## Caenorhabditis elegans capg-2 (CAP-G condensin subunit) [Q20818]

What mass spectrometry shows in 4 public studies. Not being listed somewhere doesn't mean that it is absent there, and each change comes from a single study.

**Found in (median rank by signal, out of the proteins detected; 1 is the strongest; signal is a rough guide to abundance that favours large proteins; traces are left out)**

- embryo; no. 1100 of 1900 (1 study)
- young adult; no. 3600 of 5400 (1 study)

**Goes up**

- ufd-3 mutant vs wild type [whole Caenorhabditis elegans worms]: 2.8× (n=3)

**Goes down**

- UV-B (60 mJ/cm2, 6 h) vs mock treatment [whole L1 larvae of Caenorhabditis elegans (wild type N2)]: 1.9× (n=5)